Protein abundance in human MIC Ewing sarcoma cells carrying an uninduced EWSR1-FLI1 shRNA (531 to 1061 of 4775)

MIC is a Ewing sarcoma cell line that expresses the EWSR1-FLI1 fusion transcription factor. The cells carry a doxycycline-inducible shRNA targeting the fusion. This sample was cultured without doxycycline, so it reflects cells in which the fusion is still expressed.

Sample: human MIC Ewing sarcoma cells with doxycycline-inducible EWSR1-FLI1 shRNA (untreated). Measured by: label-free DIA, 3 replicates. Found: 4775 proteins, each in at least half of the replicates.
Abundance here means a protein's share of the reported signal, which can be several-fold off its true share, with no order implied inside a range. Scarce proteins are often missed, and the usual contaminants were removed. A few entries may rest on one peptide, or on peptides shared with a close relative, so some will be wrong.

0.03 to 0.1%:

- ACAT2
- ACIN1
- ADH5
- AIFM1
- AK2
- AK3
- AKR1A1
- ALDH18A1
- ANP32B
- API5
- ATXN10
- BTF3
- BTF3L4
- C1QBP
- CAV1
- CCDC93
- CDC42
- CES4A
- CHD4
- COL2A1
- COPB1
- CRKL
- CYC1
- DDX18
- DDX46
- DECR1
- EIF2A
- EIF2S1
- EIF2S2
- EIF3G
- EIF3I
- EIF4G2
- EIF5A
- EML4
- ESD
- FARSB
- FNDC3A
- GSTO1
- HCFC1
- HDAC2
- HIP1R
- HNRNPH2
- IARS2
- IPO9
- ITGB1
- KDM1A
- KPNA2
- LANCL1
- LMAN1
- LRP1
- MACROH2A2
- NCAPD2
- NCOR2
- NPLOC4
- NSUN2
- NUP93
- OTUD4
- PDCD11
- PGRMC1
- PLCD1
- PPHLN1
- PPM1G
- PRMT5
- PSMC5
- PSMD11
- RALY
- RBM12
- RCC1
- RIPOR1
- RPL32
- RPL36
- RPS10
- RRM1
- RSL1D1
- SAMD9
- SDHA
- SEC31A
- SF1
- SF3A3
- SLC25A3
- SNRPA
- SNRPA1
- SNRPD1
- SRM
- TFG
- TRA2B
- TRAPPC12
- TUBB8
- TYMS
- UHRF1
- UPF1
- UQCRC2
- USO1
- USP7
- VAPA
- VPS35
- YME1L1
- ZMYND8

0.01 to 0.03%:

- ABHD6
- ACAA2
- ACAT1
- ACO1
- ACTL6A
- ACTN1
- ACTR1A
- ADAR
- AGL
- AHNAK
- AIMP1
- AKAP12
- AKAP9
- AKR1B1
- ALDH1L1
- ALDH4A1
- ALDH7A1
- ALDOC
- AMPD2
- AP2A2
- AP2B1
- APEH
- APMAP
- ARCN1
- ARF4
- ARHGAP17
- ARHGDIB
- ARID1A
- ARIH2
- ARL3
- ARPC1A
- ARPC3
- ARPC4
- ARPC5
- ATP5F1C
- ATXN2L
- BAG6
- BAZ1B
- BBS9
- BCAP31
- BCL11B
- BCLAF1
- BLOC1S6
- BOP1
- BZW1
- CALD1
- CAMSAP2
- CAPG
- CAPN2
- CAPZA2
- CARS2
- CBX3
- CBX5
- CCAR1
- CDC37
- CDC5L
- CEP135
- CIRBP
- CKAP4
- CKAP5
- CMBL
- CNOT1
- COG6
- COL14A1
- COL15A1
- COMT
- COPG1
- CORO1C
- COX4I1
- CPNE3
- CPSF1
- CPSF3
- CPSF6
- CPSF7
- CPVL
- CRABP1
- CRMP1
- CSK
- CSNK2B
- CSRP1
- CTNND1
- CTTN
- CYB5B
- CYCS
- DAZAP1
- DBR1
- DCTN1
- DCTN2
- DCXR
- DDX23
- DDX39A
- DDX3X
- DDX42
- DDX47
- DEK
- DENND4A
- DHCR24
- DHX16
- DHX30
- DIAPH1
- DKC1
- DLD
- DLST
- DNAJA2
- DNAJB4
- DNAJC9
- DNMT1
- DPP3
- DPYSL4
- DSP
- DSTN
- DYNC1LI1
- DYNC1LI2
- DYNC2H1
- DYNLL1
- ECH1
- ECHS1
- EDC4
- EIF3F
- EIF3H
- EIF3L
- EIF3M
- EIF4A2
- EIF4B
- EIF6
- ELP1
- EMC1
- ERAL1
- ERP29
- ETF1
- ETFB
- EWSR1
- FARSA
- FAU
- FCF1
- FCGRT
- FDFT1
- FDPS
- FDXR
- FEN1
- FKBP1A
- FKBP3
- FLII
- FNBP1
- FUBP3
- FXR1
- G3BP2
- GAA
- GALK1
- GATAD2B
- GBF1
- GEMIN5
- GET3
- GGH
- GINS1
- GKAP1
- GLOD4
- GLRX3
- GLS
- GNA13
- GNAI2
- GNAI3
- GNB1
- GOT1
- GPATCH4
- GPD2
- GPS1
- GSR
- GSS
- GSTM2
- GTF3C3
- GTPBP4
- H1-0
- H1-10
- HACD3
- HARS1
- HAT1
- HDAC1
- HEATR1
- HK2
- HMGN1
- HMGN5
- HNRNPAB
- HOXC10
- HPRT1
- HSD17B4
- HSP90AA4P
- IGF2BP3
- INTS15
- IPO4
- KALRN
- KIF23
- KIF2A
- KPNA4
- KTN1
- LAP3
- LARP1
- LASP1
- LBR
- LMAN2
- LRRC47
- LRRC59
- LRRK2
- LUC7L2
- MACF1
- MAGED2
- MAGI3
- MAN2C1
- MAPK1
- MAPT
- MAT2B
- MAVS
- MDN1
- MMS22L
- MT-CO2
- MTA2
- MTAP
- MTREX
- MYEF2
- MYLK
- MYO1C
- MYOM2
- NAA15
- NAE1
- NAP1L4
- NAT10
- NAXE
- NCAM2
- NCAPG
- NCBP1
- NCF2
- NIPSNAP1
- NLE1
- NLN
- NME1
- NOLC1
- NPEPPS
- NSF
- NSFL1C
- NUCKS1
- NUDCD1
- NUDT21
- NUDT5
- NUP133
- NUP155
- NUP205
- NUP50
- NVL
- OGA
- OPA1
- OTUB1
- OXCT1
- OXSR1
- PABPN1
- PAFAH1B1
- PAFAH1B3
- PAK2
- PAPSS1
- PDHA1
- PDS5B
- PELP1
- PFAS
- PFN2
- PGM1
- PITPNB
- PKN2
- PKP1
- PLAA
- PLCB4
- PLCG1
- PLD3
- PLOD1
- PMVK
- PNN
- PNP
- POLD1
- POLDIP3
- POLR2A
- POLR2B
- POP1
- POR
- PPA2
- PPT1
- PRDX4
- PRDX5
- PREP
- PRPF6
- PRRC2C
- PSMA3
- PSMA4
- PSMA5
- PSMA7
- PSMB2
- PSMB5
- PSMD12
- PSMD13
- PSMD14
- PSMD4
- PSMD6
- PSMD8
- PSME1
- PSME2
- PSPC1
- PTBP2
- PTGR1
- PTMS
- PYCR3
- PYGB
- RAB10
- RAB2A
- RAB35
- RAC1
- RANBP2
- RBBP7
- RBM25
- RBM39
- RBM8A
- RCOR1
- RDH11
- RECQL
- RHOA
- RIF1
- RNPS1
- RPAP3
- RPL21
- RPL24
- RPL28
- RPL29
- RPL35
- RPL35A
- RPL38
- RPLP0
- RPLP2
- RPRD2
- RPS20
- RPS24
- RRM2
- RRP12
- RRP1B
- RTRAF
- SAC3D1
- SACS
- SAFB
- SAR1A
- SARNP
- SARS1
- SART3
- SCYL2
- SDCBP
- SEC22B
- SEC24C
- SEC63
- SEPTIN2
- SF3B4
- SFXN1
- SKP1
- SLC25A24
- SLC25A4
- SLC25A5
- SLC3A2
- SMARCA5
- SMARCC1
- SMARCD1
- SMC2
- SMS
- SMU1
- SNRNP40
- SNRPE
- SNX1
- SNX5
- SON
- SRCAP
- SRP54
- SRP72
- SRSF2
- SRSF6
- SSR1
- STAT1
- STAT3
- STT3A
- SUB1
- SUCLG1
- SUCLG2
- SUPT5H
- SURF4
- SYNE1
- TAGLN2
- TBCD
- TCERG1
- TCF25
- TCOF1
- TENM4
- THOC2
- TMX1
- TNKS1BP1
- TOMM40
- TOMM70
- TOP2B
- TPM3
- TPM4
- TPP2
- TRIO
- TRIP12
- TRIP6
- TSR1
- TTN
- TUBA8
- TUBAL3
- TXNRD1
- U2SURP
- UBA6
- UBAP2L
- UBE2I
- UBE2K
- UBE2N
- UBE2O
- UBTF
- UFD1
- UMPS
- USP11
- USP39
- VAT1
- VBP1
- VILL
- VIRMA
- VRK1
- WARS1
- WDR3
- XPO5
- YBX3
- ZC3H15
- ZNF326
- ZNF638